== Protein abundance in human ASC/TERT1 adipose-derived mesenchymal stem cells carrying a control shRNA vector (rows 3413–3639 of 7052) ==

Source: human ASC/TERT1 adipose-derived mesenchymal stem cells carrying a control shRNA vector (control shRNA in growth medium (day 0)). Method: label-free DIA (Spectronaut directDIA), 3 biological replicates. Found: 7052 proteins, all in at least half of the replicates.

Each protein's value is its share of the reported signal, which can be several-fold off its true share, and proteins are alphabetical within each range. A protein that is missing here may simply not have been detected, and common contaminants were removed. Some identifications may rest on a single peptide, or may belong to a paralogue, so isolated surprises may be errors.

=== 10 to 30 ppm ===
gene,protein id
AARSD1,Q9BTE6
ABI2,Q9NYB9
ACSF3,Q4G176
ACSS2,Q9NR19
ADAM17,P78536
AGPAT5,Q9NUQ2
AHCTF1,Q8WYP5
AMDHD2,Q9Y303
ANKMY2,Q8IV38
AP3M1,Q9Y2T2
APOBEC3F,Q8IUX4
APOD,P05090
ARAP3,Q8WWN8
ARB2A,Q8WUF8
ARHGEF10,O15013
ARHGEF12,Q9NZN5
ARMH3,Q5T2E6
ARMT1,Q9H993
ATG12,O94817
ATG3,Q9NT62
ATP11C,Q8NB49
ATP5MJ,P56378
AUP1,Q9Y679
B3GAT3,O94766
BABAM1,Q9NWV8
BCAS3,Q9H6U6
BORCS7,Q96B45
BUD31,P41223
C8orf82,Q6P1X6
CALHM5,Q8N5C1
CAMKK2,Q96RR4
CASP7,P55210
CCDC47,Q96A33
CCPG1,Q9ULG6
CD109,Q6YHK3
CDC23,Q9UJX2
CDC73,Q6P1J9
CDK5RAP3,Q96JB5
CHD2,O14647
CLPB,Q9H078
CPNE7,Q9UBL6
CRBN,Q96SW2
CRTC1,Q6UUV9
CTH,P32929
CUL9,Q8IWT3
DHX33,Q9H6R0
DHX36,Q9H2U1
DIABLO,Q9NR28
DNAJB2,P25686
DNAJC1,Q96KC8
DNAJC19,Q96DA6
DPF2,Q92785
DRAP1,Q14919
DUSP12,Q9UNI6
EGFR,P00533
EHBP1L1,Q8N3D4
ELP1,O95163
EMC7,Q9NPA0
ENPEP,Q07075
EP300,Q09472
EXOSC10,Q01780
EXOSC5,Q9NQT4
FBXO4,Q9UKT5
FBXW2,Q9UKT8
G6PC3,Q9BUM1
GABPA,Q06546
GNB1L,Q9BYB4
GOSR1,O95249
GTF2B,Q00403
HDAC6,Q9UBN7
HECTD3,Q5T447
HPS6,Q86YV9
HSD17B8,Q92506
HSDL1,Q3SXM5
HTATSF1,O43719
HTRA2,O43464
IFIH1,Q9BYX4
IFT56,A0AVF1
IGFBP7,Q16270
INIP,Q9NRY2
INPP1,P49441
INTS5,Q6P9B9
ITPRID2,P28290
KIF13A,Q9H1H9
KIF13B,Q9NQT8
KIF1B,O60333
KLHDC4,Q8TBB5
KNTC1,P50748
KPNA1,P52294
LDHAL6B,Q9BYZ2
LDLR,P01130
LIG3,P49916
LMAN2L,Q9H0V9
LMF2,Q9BU23
LOXL2,Q9Y4K0
LPCAT2,Q7L5N7
LPIN1,Q14693
LPIN3,Q9BQK8
LRRC8A,Q8IWT6
LRRN4CL,Q8ND94
LRSAM1,Q6UWE0
LSM14A,Q8ND56
LSM5,Q9Y4Y9
MADD,Q8WXG6
MAIP1,Q8WWC4
MALT1,Q9UDY8
MAN1A1,P33908
MAN1B1,Q9UKM7
MAP1LC3A,Q9H492
MAP2K4,P45985
MAP4K5,Q9Y4K4
MAPKAPK2,P49137
MAPRE3,Q9UPY8
MECP2,P51608
MECR,Q9BV79
MED20,Q9H944
MGST3,O14880
MIOS,Q9NXC5
MRPL34,Q9BQ48
MTA1,Q13330
MTHFD2,P13995
MYO18A,Q92614
NACC1,Q96RE7
NAT1,P18440
NDUFAF7,Q7L592
NEFL,P07196
NELFB,Q8WX92
NEXN,Q0ZGT2
NGLY1,Q96IV0
NOL6,Q9H6R4
NUDT9,Q9BW91
OAS3,Q9Y6K5
OGT,O15294
OSBP2,Q969R2
OSBPL6,Q9BZF3
PAAF1,Q9BRP4
PATL1,Q86TB9
PGK2,P07205
PHAX,Q9H814
PHKG2,P15735
PHLDB2,Q86SQ0
PI4KA,P42356
PJA2,O43164
PKIG,Q9Y2B9
PLA2G15,Q8NCC3
PLEKHA8,Q96JA3
POLB,P06746
POLD2,P49005
POLR2I,P36954
PON2,Q15165
POP4,O95707
PPP3CB,P16298
PPP6R1,Q9UPN7
PPP6R2,O75170
PUM3,Q15397
PVR,P15151
RAB3D,O95716
RAB4A,P20338
RAMAC,Q9BTL3
RAX,Q9Y2V3
RBBP9,O75884
RELB,Q01201
RPRD2,Q5VT52
RUFY3,Q7L099
SACS,Q9NZJ4
SART1,O43290
SCARF2,Q96GP6
SEC11A,P67812
SENP3,Q9H4L4
SF3B5,Q9BWJ5
SLC20A2,Q08357
SLC2A3,P11169
SLFN14,P0C7P3
SLFN5,Q08AF3
SMAD2,Q15796
SMARCA2,P51531
SMNDC1,O75940
SMPD4,Q9NXE4
SORT1,Q99523
SRC,P12931
SRR,Q9GZT4
STAT5B,P51692
STK26,Q9P289
STX8,Q9UNK0
SZRD1,Q7Z422
TBC1D4,O60343
TCF25,Q9BQ70
TFCP2,Q12800
THOC5,Q13769
TIMM8B,Q9Y5J9
TM9SF2,Q99805
TMEM181,Q9P2C4
TMEM30A,Q9NV96
TMTC3,Q6ZXV5
TOP1MT,Q969P6
TOR1AIP2,Q8NFQ8
TRAPPC9,Q96Q05
TRIM65,Q6PJ69
TSC22D1,Q15714
TSC22D2,O75157
UBAC1,Q9BSL1
UBAC2,Q8NBM4
UBE2O,Q9C0C9
UBR7,Q8N806
UCHL1,P09936
URI1,O94763
USP28,Q96RU2
USP8,P40818
UTP20,O75691
UXT,Q9UBK9
VPS26B,Q4G0F5
VPS33B,Q9H267
WASH6P,Q9NQA3
WDR82,Q6UXN9
WIPF2,Q8TF74
WRN,Q14191
XIAP,P98170
XPO4,Q9C0E2
YIF1B,Q5BJH7
ZC3H13,Q5T200
ZC3H4,Q9UPT8
ZC3H7A,Q8IWR0
ZC3HAV1L,Q96H79
ZFAND6,Q6FIF0
ZFYVE16,Q7Z3T8
ZNF598,Q86UK7
ZNF787,Q6DD87